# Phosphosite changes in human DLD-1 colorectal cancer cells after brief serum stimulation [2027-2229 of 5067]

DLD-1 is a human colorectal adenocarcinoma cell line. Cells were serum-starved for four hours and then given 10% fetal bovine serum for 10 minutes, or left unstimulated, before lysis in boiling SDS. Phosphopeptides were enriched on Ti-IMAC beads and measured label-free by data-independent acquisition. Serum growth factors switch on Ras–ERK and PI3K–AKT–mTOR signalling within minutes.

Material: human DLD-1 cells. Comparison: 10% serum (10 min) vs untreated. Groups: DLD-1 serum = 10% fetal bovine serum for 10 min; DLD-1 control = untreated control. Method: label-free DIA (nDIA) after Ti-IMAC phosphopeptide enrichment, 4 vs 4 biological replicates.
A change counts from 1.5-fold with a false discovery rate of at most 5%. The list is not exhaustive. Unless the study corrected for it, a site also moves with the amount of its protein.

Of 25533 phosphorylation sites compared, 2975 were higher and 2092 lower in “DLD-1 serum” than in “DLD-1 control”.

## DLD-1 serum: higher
SNTB2 S222 [Q13425]  5.6×, 4/4 agree
BCL9 S104 [O00512]  5.6×, 4/4 agree
SNX14 S748 [Q9Y5W7]  5.6×, 4/4 agree
E2F8 T812 [A0AVK6]  5.6×, 4/4 agree
SASH1 S486 [O94885]  5.5×, 4/4 agree
NEK9 T333 [Q8TD19]  5.5×, 4/4 agree
SH2B1 S88 [Q9NRF2]  5.5×, 4/4 agree
AGGF1 T16 [Q8N302]  5.5×, 4/4 agree
ARAP1 S1419 [Q96P48]  5.5×, 4/4 agree
BDP1 S2044 [A6H8Y1]  5.5×, 4/4 agree
TPRN S222 [Q4KMQ1]  5.5×, 4/4 agree
NHSL3 Y982 [Q9P206]  5.5×, 4/4 agree
EP300 S12 [Q09472]  5.5×, 4/4 agree
NET1 S539 [Q7Z628]  5.5×, 4/4 agree
PHRF1 T1404 [Q9P1Y6]  5.5×, 4/4 agree
RIF1 S2205 [Q5UIP0]  5.5×, 4/4 agree
WIZ S1146 [O95785]  5.5×, 4/4 agree
PPP1R12A S668 [O14974]  5.4×, 4/4 agree
ENC1 S15 [O14682]  5.4×, 4/4 agree
WIZ T1153 [O95785]  5.4×, 4/4 agree
HECTD1 S1384 [Q9ULT8]  5.4×, 4/4 agree
RELCH S439 [Q9P260]  5.4×, 4/4 agree
TBC1D15 S70 [Q8TC07]  5.4×, 4/4 agree
BORA S375 [Q6PGQ7]  5.4×, 4/4 agree
EPN3 S393 [Q9H201]  5.4×, 4/4 agree
FOXK1 S475 [P85037]  5.4×, 4/4 agree
NIFK S247 [Q9BYG3]  5.4×, 4/4 agree
BLTP3A S1087 [Q6BDS2]  5.4×, 4/4 agree
KLC3 S173 [Q6P597]  5.4×, 4/4 agree
KNL1 S767 [Q8NG31]  5.4×, 4/4 agree
RBM14 T231 [Q96PK6]  5.4×, 4/4 agree
GTF3C5 S200 [Q9Y5Q8]  5.4×, 4/4 agree
KNL1 S60 [Q8NG31]  5.4×, 4/4 agree
VEZF1 S518 [Q14119]  5.4×, 4/4 agree
ZNF337 S148 [Q9Y3M9]  5.4×, 4/4 agree
NSFL1C S176 [Q9UNZ2]  5.4×, 4/4 agree
PALM2AKAP2 S606 [Q9Y2D5]  5.4×, 4/4 agree
TAF8 T125 [Q7Z7C8]  5.3×, 4/4 agree
ARHGAP29 S913 [Q52LW3]  5.3×, 4/4 agree
ATXN1L S615 [P0C7T5]  5.3×, 4/4 agree
ARHGAP29 S1185 [Q52LW3]  5.3×, 4/4 agree
SMCHD1 S293 [A6NHR9]  5.3×, 4/4 agree
CTDSPL2 S9 [Q05D32]  5.3×, 4/4 agree
YTHDF2 S39 [Q9Y5A9]  5.3×, 4/4 agree
MRTFA S385 [Q969V6]  5.3×, 4/4 agree
PRRC2B S166 [Q5JSZ5]  5.3×, 4/4 agree
EHHADH S721 [Q08426]  5.3×, 4/4 agree
TEDC2 S159 [Q7L2K0]  5.3×, 4/4 agree
USP9X S593 [Q93008]  5.3×, 4/4 agree
RPRD2 S1197 [Q5VT52]  5.3×, 4/4 agree
PCM1 S93 [Q15154]  5.3×, 4/4 agree
PCF11 S645 [O94913]  5.3×, 4/4 agree
NHSL1 S1089 [Q5SYE7]  5.3×, 4/4 agree
GIGYF2 S242 [Q6Y7W6]  5.3×, 4/4 agree
USP8 S452 [P40818]  5.2×, 4/4 agree
MAST4 S2552 [O15021]  5.2×, 4/4 agree
CLASP2 S1029 [O75122]  5.2×, 4/4 agree
DMXL2 T330 [Q8TDJ6]  5.2×, 4/4 agree
EIF4ENIF1 S353 [Q9NRA8]  5.2×, 4/4 agree
PHLDB1 S223 [Q86UU1]  5.2×, 4/4 agree
TAF6 S532 [P49848]  5.2×, 4/4 agree
NUP214 S537 [P35658]  5.2×, 4/4 agree
SOS1 S1229 [Q07889]  5.2×, 4/4 agree
NFIX S265 [Q14938]  5.2×, 4/4 agree
SH2B1 S96 [Q9NRF2]  5.2×, 4/4 agree
PLEKHA5 Y366 [Q9HAU0]  5.2×, 4/4 agree
SHROOM3 S403 [Q8TF72]  5.2×, 4/4 agree
NUMA1 S2047 [Q14980]  5.2×, 4/4 agree
TRIO S2492 [O75962]  5.2×, 4/4 agree
NCK1 S85 [P16333]  5.1×, 4/4 agree
PPP1R13L S187 [Q8WUF5]  5.1×, 4/4 agree
LIMCH1 S377 [Q9UPQ0]  5.1×, 4/4 agree
BOD1L1 S635 [Q8NFC6]  5.1×, 4/4 agree
ACIN1 S863 [Q9UKV3]  5.1×, 4/4 agree
KGD4 S90 [P82909]  5×, 4/4 agree
EXPH5 S1162 [Q8NEV8]  5×, 4/4 agree
TNRC18 S2292 [O15417]  5×, 4/4 agree
RETREG3 T10 [Q86VR2]  5×, 4/4 agree
MIDEAS S661 [Q6PJG2]  5×, 4/4 agree
MIDEAS T655 [Q6PJG2]  5×, 4/4 agree
NAV3 S1463 [Q8IVL0]  5×, 4/4 agree
NAV3 S1459 [Q8IVL0]  5×, 4/4 agree
HERC1 S2720 [Q15751]  5×, 4/4 agree
ADNP S409 [Q9H2P0]  5×, 4/4 agree
BAHD1 S8 [Q8TBE0]  5×, 4/4 agree
EIF4ENIF1 S374 [Q9NRA8]  5×, 4/4 agree
INPPL1 S1194 [O15357]  5×, 4/4 agree
RBM7 S136 [Q9Y580]  5×, 4/4 agree
STMN1 S25 [P16949]  5×, 4/4 agree
LARP4B S568 [Q92615]  4.9×, 4/4 agree
NOP2 S58 [P46087]  4.9×, 4/4 agree
ACIN1 S987 [Q9UKV3]  4.9×, 4/4 agree
KANSL3 S773 [Q9P2N6]  4.9×, 4/4 agree
DDX52 S22 [Q9Y2R4]  4.9×, 4/4 agree
EXOC1 S487 [Q9NV70]  4.9×, 4/4 agree
CHMP7 S410 [Q8WUX9]  4.9×, 4/4 agree
CHEK1 S280 [O14757]  4.9×, 4/4 agree
ITPRID2 S1152 [P28290]  4.9×, 4/4 agree
CIC S1514 [Q96RK0]  4.9×, 4/4 agree
PNRC1 S291 [Q12796]  4.9×, 4/4 agree
ESYT1 S12 [Q9BSJ8]  4.9×, 4/4 agree
TASOR2 S675 [Q5VWN6]  4.9×, 4/4 agree

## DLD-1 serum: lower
CCP110 S551 [O43303]  2.9×, 4/4 agree
LTO1 S4 [Q8WV07]  2.9×, 4/4 agree
FHIP1B S897 [Q8N612]  2.9×, 4/4 agree
ANKLE2 S259 [Q86XL3]  2.9×, 4/4 agree
PKN3 S544 [Q6P5Z2]  2.9×, 4/4 agree
MOV10 T160 [Q9HCE1]  2.9×, 4/4 agree
CLASP1 S787 [Q7Z460]  2.9×, 4/4 agree
AHNAK2 S1172 [Q8IVF2]  2.9×, 4/4 agree
PFN1 S77 [P07737]  2.9×, 4/4 agree
MPND T225 [Q8N594]  2.9×, 4/4 agree
PTCH1 T1195 [Q13635]  2.9×, 4/4 agree
PTCH1 S1197 [Q13635]  2.9×, 4/4 agree
TAGLN2 S185 [P37802]  2.9×, 4/4 agree
TRPM7 S1446 [Q96QT4]  2.9×, 4/4 agree
ARID1A S1320 [O14497]  2.9×, 4/4 agree
KYAT3 Y80 [Q6YP21]  2.9×, 4/4 agree
ERBB2 S1083 [P04626]  2.9×, 4/4 agree
KANSL3 S511 and/or S515 [Q9P2N6]  2.9×, 4/4 agree
HNRNPM S618 [P52272]  2.9×, 4/4 agree
LAD1 S440 [O00515]  2.9×, 4/4 agree
AMPD3 S85 [Q01432]  2.9×, 4/4 agree
LUZP1 S932 [Q86V48]  2.9×, 4/4 agree
SLCO4A1 T37 [Q96BD0]  2.9×, 4/4 agree
AKTIP S30 [Q9H8T0]  2.9×, 4/4 agree
CAMSAP2 T426 [Q08AD1]  2.9×, 4/4 agree
SLC25A6 S22 [P12236]  2.9×, 4/4 agree
ZC3H14 S620 [Q6PJT7]  2.9×, 4/4 agree
MINK1 T1323 [Q8N4C8]  2.9×, 4/4 agree
DLG5 T984 [Q8TDM6]  2.9×, 4/4 agree
TOX2 S201 [Q96NM4]  2.9×, 4/4 agree
TRPM7 S1476 [Q96QT4]  2.9×, 4/4 agree
PSD S10 [A5PKW4]  2.9×, 4/4 agree
FAM117B S209 [Q6P1L5]  2.9×, 4/4 agree
YIF1B T13 [Q5BJH7]  2.9×, 4/4 agree
PHLPP1 S131 [O60346]  2.9×, 4/4 agree
HS1BP3 T137 [Q53T59]  2.9×, 4/4 agree
AHNAK S5739 [Q09666]  2.9×, 4/4 agree
XIAP S406 [P98170]  2.9×, 4/4 agree
PHLDB1 S1017 [Q86UU1]  2.9×, 4/4 agree
ACACA S2327 [Q13085]  2.8×, 4/4 agree
EIF2S2 T11 [P20042]  2.8×, 4/4 agree
TMEM139 S155 [Q8IV31]  2.8×, 4/4 agree
FBXO42 S499 [Q6P3S6]  2.8×, 4/4 agree
BRIP1 S206 [Q9BX63]  2.8×, 4/4 agree
PPME1 S22 [Q9Y570]  2.8×, 4/4 agree
SCRIB S1306 [Q14160]  2.8×, 4/4 agree
CDC5L T424 [Q99459]  2.8×, 4/4 agree
ANKLE2 S919 [Q86XL3]  2.8×, 4/4 agree
CGN S276 [Q9P2M7]  2.8×, 4/4 agree
RUNX1 Y254 [Q01196]  2.8×, 4/4 agree
EIF4G2 S454 [P78344]  2.8×, 4/4 agree
SLBP S20 [Q14493]  2.8×, 4/4 agree
NEK11 S387 [Q8NG66]  2.8×, 4/4 agree
PLEKHG1 S998 [Q9ULL1]  2.8×, 4/4 agree
TNS3 S873 [Q68CZ2]  2.8×, 4/4 agree
YY1AP1 S561 [Q9H869]  2.8×, 4/4 agree
ABCC5 S67 [O15440]  2.8×, 4/4 agree
SPECC1 T140 [Q5M775]  2.8×, 4/4 agree
SRRM2 S1132 [Q9UQ35]  2.8×, 4/4 agree
AHNAK S5620 [Q09666]  2.8×, 4/4 agree
ERF S548 [P50548]  2.8×, 4/4 agree
KIAA0232 S1294 [Q92628]  2.8×, 4/4 agree
ERBIN S852 [Q96RT1]  2.8×, 4/4 agree
ALPK3 S1033 [Q96L96]  2.8×, 4/4 agree
NCOA2 S655 [Q15596]  2.8×, 4/4 agree
TMEM51 S182 [Q9NW97]  2.8×, 4/4 agree
GTF2F1 S436 [P35269]  2.8×, 4/4 agree
HYCC1 S453 [Q9BYI3]  2.8×, 4/4 agree
CEP350 S939 [Q5VT06]  2.8×, 4/4 agree
CSNK1E S389 [P49674]  2.8×, 4/4 agree
AHNAK S2252 [Q09666]  2.8×, 4/4 agree
AHNAK S4069 [Q09666]  2.8×, 4/4 agree
CHAMP1 S87 [Q96JM3]  2.8×, 4/4 agree
PI4KA T250 [P42356]  2.8×, 4/4 agree
OTUD7B T547 [Q6GQQ9]  2.7×, 4/4 agree
RANBP2 S1835 [P49792]  2.7×, 4/4 agree
NOTCH2 S1745 [Q04721]  2.7×, 4/4 agree
MPZL2 S208 [O60487]  2.7×, 4/4 agree
CNOT2 S126 [Q9NZN8]  2.7×, 4/4 agree
WDFY3 S799 [Q8IZQ1]  2.7×, 4/4 agree
CAMK2G S419 [Q13555]  2.7×, 4/4 agree
SOCS6 T76 [O14544]  2.7×, 4/4 agree
SIK3 T1217 [Q9Y2K2]  2.7×, 4/4 agree
PPP1R12A S473 [O14974]  2.7×, 4/4 agree
CRACR2B S174 [Q8N4Y2]  2.7×, 4/4 agree
SYDE2 S60 and/or S64 [Q5VT97]  2.7×, 4/4 agree
PARD3B S780 [Q8TEW8]  2.7×, 4/4 agree
MET T977 [P08581]  2.7×, 4/4 agree
MINK1 S754 [Q8N4C8]  2.7×, 4/4 agree
SLK S354 [Q9H2G2]  2.7×, 4/4 agree
CBX5 S132 [P45973]  2.7×, 4/4 agree
SPTAN1 S1031 [Q13813]  2.7×, 4/4 agree
MAP3K2 S344 [Q9Y2U5]  2.7×, 4/4 agree
EPS8 S672 [Q12929]  2.7×, 4/4 agree
HNRNPF S187 [P52597]  2.7×, 4/4 agree
AKNA S52 [Q7Z591]  2.7×, 4/4 agree
PROSER2 S400 [Q86WR7]  2.7×, 4/4 agree
SLC12A2 T217 [P55011]  2.7×, 4/4 agree
RPS6KA1 S363 [Q15418]  2.7×, 4/4 agree
HELZ S1247 [P42694]  2.7×, 4/4 agree
HAUS6 S387 [Q7Z4H7]  2.7×, 4/4 agree